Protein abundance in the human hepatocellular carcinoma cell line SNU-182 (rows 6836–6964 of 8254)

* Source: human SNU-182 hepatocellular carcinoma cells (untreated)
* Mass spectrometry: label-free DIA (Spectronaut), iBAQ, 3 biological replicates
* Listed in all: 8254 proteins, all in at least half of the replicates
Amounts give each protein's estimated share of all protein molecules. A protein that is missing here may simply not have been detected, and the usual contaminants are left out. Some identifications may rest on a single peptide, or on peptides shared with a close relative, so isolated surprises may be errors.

6836. IFT46 [Q9NQC8]	0.92 ppm
6837. HERC2 [O95714]	0.92 ppm
6838. HERPUD1 [Q15011]	0.92 ppm
6839. LIN37 [Q96GY3]	0.92 ppm, seen in 2 of 3
6840. ADAM19 [Q9H013]	0.92 ppm
6841. RNF34 [Q969K3]	0.92 ppm
6842. MELTF [P08582]	0.92 ppm
6843. FAM171A2 [A8MVW0]	0.92 ppm
6844. MMAA [Q8IVH4]	0.92 ppm
6845. GGT1 [P19440]	0.91 ppm, seen in 2 of 3
6846. MAP4K2 [Q12851]	0.91 ppm
6847. APOBEC3B [Q9UH17]	0.91 ppm
6848. SLC26A2 [P50443]	0.91 ppm
6849. DPAGT1 [Q9H3H5]	0.91 ppm
6850. LYSMD3 [Q7Z3D4]	0.91 ppm
6851. RMI1 [Q9H9A7]	0.91 ppm
6852. ETNK1 [Q9HBU6]	0.91 ppm
6853. HOOK2 [Q96ED9]	0.9 ppm
6854. ZNF503 [Q96F45]	0.9 ppm
6855. NCAPG2 [Q86XI2]	0.9 ppm
6856. ANKRD13D [Q6ZTN6]	0.9 ppm
6857. SNX19 [Q92543]	0.9 ppm
6858. SC5D [O75845]	0.9 ppm
6859. LAMA4 [Q16363]	0.9 ppm
6860. BLTP3B [A0JNW5]	0.9 ppm
6861. FMNL1 [O95466]	0.9 ppm
6862. TACC2 [O95359]	0.9 ppm
6863. RNF115 [Q9Y4L5]	0.9 ppm
6864. MCUR1 [Q96AQ8]	0.9 ppm
6865. HGSNAT [Q68CP4]	0.9 ppm
6866. APLP1 [P51693]	0.89 ppm
6867. ITGB1BP1 [O14713]	0.89 ppm
6868. CLASRP [Q8N2M8]	0.89 ppm
6869. ANOS1 [P23352]	0.89 ppm
6870. ACAD10 [Q6JQN1]	0.89 ppm
6871. FERMT3 [Q86UX7]	0.89 ppm
6872. EAPP [Q56P03]	0.89 ppm
6873. DROSHA [Q9NRR4]	0.89 ppm
6874. CHN1 [P15882]	0.89 ppm
6875. BIRC2 [Q13490]	0.89 ppm
6876. RFXANK [O14593]	0.88 ppm
6877. MPP7 [Q5T2T1]	0.88 ppm
6878. SPEN [Q96T58]	0.88 ppm
6879. KLHL12 [Q53G59]	0.88 ppm
6880. BANP [Q8N9N5]	0.88 ppm
6881. KLHL18 [O94889]	0.88 ppm
6882. SEMA7A [O75326]	0.88 ppm
6883. ALS2 [Q96Q42]	0.88 ppm
6884. TNFAIP8 [O95379]	0.88 ppm
6885. MEX3A [A1L020]	0.88 ppm
6886. ZSCAN26 [Q16670]	0.87 ppm, seen in 2 of 3
6887. DHRSX [Q8N5I4]	0.87 ppm
6888. POM121 [Q96HA1]	0.87 ppm
6889. EMSY [Q7Z589]	0.87 ppm
6890. PIAS1 [O75925]	0.87 ppm
6891. MFSD3 [Q96ES6]	0.87 ppm
6892. WWP2 [O00308]	0.87 ppm
6893. FRAS1 [Q86XX4]	0.87 ppm
6894. ATXN1L [P0C7T5]	0.87 ppm
6895. RC3H2 [Q9HBD1]	0.87 ppm
6896. HECA [Q9UBI9]	0.87 ppm
6897. DPH6 [Q7L8W6]	0.86 ppm
6898. RFX5 [P48382]	0.86 ppm
6899. FBXO6 [Q9NRD1]	0.86 ppm
6900. PKMYT1 [Q99640]	0.86 ppm
6901. MUC13 [Q9H3R2]	0.86 ppm, seen in 2 of 3
6902. TMEM131 [Q92545]	0.86 ppm
6903. NKIRAS1 [Q9NYS0]	0.86 ppm
6904. RECQL4 [O94761]	0.86 ppm
6905. PAGR1 [Q9BTK6]	0.86 ppm, seen in 2 of 3
6906. GTPBP2 [Q9BX10]	0.85 ppm
6907. ARL5B [Q96KC2]	0.85 ppm, seen in 2 of 3
6908. FGFR3 [P22607]	0.85 ppm
6909. ALG14 [Q96F25]	0.85 ppm, seen in 2 of 3
6910. RNF146 [Q9NTX7]	0.85 ppm
6911. KCNAB2 [Q13303]	0.85 ppm, seen in 2 of 3
6912. DEF6 [Q9H4E7]	0.85 ppm
6913. EFCAB14 [O75071]	0.85 ppm
6914. NPNT [Q6UXI9]	0.85 ppm
6915. TENM2 [Q9NT68]	0.84 ppm
6916. SECISBP2 [Q96T21]	0.84 ppm
6917. CNTFR [P26992]	0.84 ppm, seen in 2 of 3
6918. HEATR5A [Q86XA9]	0.84 ppm
6919. MYCBP2 [O75592]	0.84 ppm
6920. FLRT2 [O43155]	0.83 ppm, seen in 2 of 3
6921. ZNF219 [Q9P2Y4]	0.83 ppm
6922. VWA1 [Q6PCB0]	0.83 ppm
6923. ADAT2 [Q7Z6V5]	0.83 ppm
6924. TAF1 [P21675]	0.83 ppm
6925. NDUFV3 [P56181]	0.83 ppm
6926. HSD3B7 [Q9H2F3]	0.83 ppm
6927. CCSER1 [Q9C0I3]	0.83 ppm, seen in 2 of 3
6928. KCTD3 [Q9Y597]	0.83 ppm
6929. LAPTM4A [Q15012]	0.83 ppm
6930. SH3BP5L [Q7L8J4]	0.83 ppm
6931. CSNK1G1 [Q9HCP0]	0.82 ppm
6932. PJA1 [Q8NG27]	0.82 ppm
6933. TRIM38 [O00635]	0.82 ppm
6934. SPPL2B [Q8TCT7]	0.82 ppm
6935. DYNLT2B [Q8WW35]	0.82 ppm, seen in 2 of 3
6936. NYAP2 [Q9P242]	0.82 ppm
6937. CEP135 [Q66GS9]	0.82 ppm
6938. GALNT4 [Q8N4A0]	0.82 ppm, seen in 2 of 3
6939. CTSE [P14091]	0.82 ppm, seen in 2 of 3
6940. BIRC3 [Q13489]	0.82 ppm
6941. SP4 [Q02446]	0.82 ppm
6942. COCH [O43405]	0.82 ppm
6943. KDM4B [O94953]	0.82 ppm
6944. PICK1 [Q9NRD5]	0.81 ppm
6945. OTUD3 [Q5T2D3]	0.81 ppm, seen in 2 of 3
6946. SLC18B1 [Q6NT16]	0.81 ppm
6947. AFM [P43652]	0.81 ppm
6948. METTL17 [Q9H7H0]	0.81 ppm
6949. FAM89A [Q96GI7]	0.81 ppm
6950. MTF2 [Q9Y483]	0.81 ppm
6951. KIAA1671 [Q9BY89]	0.81 ppm
6952. DOCK5 [Q9H7D0]	0.8 ppm
6953. YEATS2 [Q9ULM3]	0.8 ppm
6954. PPP1R9A [Q9ULJ8]	0.8 ppm
6955. THTPA [Q9BU02]	0.8 ppm, seen in 2 of 3
6956. ROR1 [Q01973]	0.8 ppm
6957. FAS [P25445]	0.8 ppm
6958. ANKRD44 [Q8N8A2]	0.8 ppm
6959. DOCK11 [Q5JSL3]	0.8 ppm
6960. IFT56 [A0AVF1]	0.8 ppm
6961. KDM3A [Q9Y4C1]	0.8 ppm
6962. PCDH9 [Q9HC56]	0.79 ppm
6963. AP5M1 [Q9H0R1]	0.79 ppm
6964. CORO2B [Q9UQ03]	0.79 ppm